Title: Glutathione S-transferase 3 (gst3), Schizosaccharomyces pombe

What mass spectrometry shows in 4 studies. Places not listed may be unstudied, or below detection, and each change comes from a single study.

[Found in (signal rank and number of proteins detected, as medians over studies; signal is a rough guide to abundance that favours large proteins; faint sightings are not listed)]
cultured cells: #850 of 2400 (3 studies, 810 to 1600)

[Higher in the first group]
thiamine (4 h, slp1 repression) vs 0 h — fission yeast p41-nmt1:slp1 cells grown in EMM — 1.6x (n=4)
thiamine (5 h, slp1 repression) vs 0 h — fission yeast p41-nmt1:slp1 cells grown in EMM — 1.7x (n=4)
thiamine (6 h, slp1 repression) vs 0 h — fission yeast p41-nmt1:slp1 cells grown in EMM — 2x (n=4)
phosphate-free medium for 4 h vs before starvation — Schizosaccharomyces pombe whole-cell lysates — 2.3x
phosphate-free medium for 8 h vs before starvation — Schizosaccharomyces pombe whole-cell lysates — 3.1x
phosphate-free medium for 12 h vs before starvation — Schizosaccharomyces pombe whole-cell lysates — 2.8x
phosphate-free medium for 24 h vs before starvation — Schizosaccharomyces pombe whole-cell lysates — 2.1x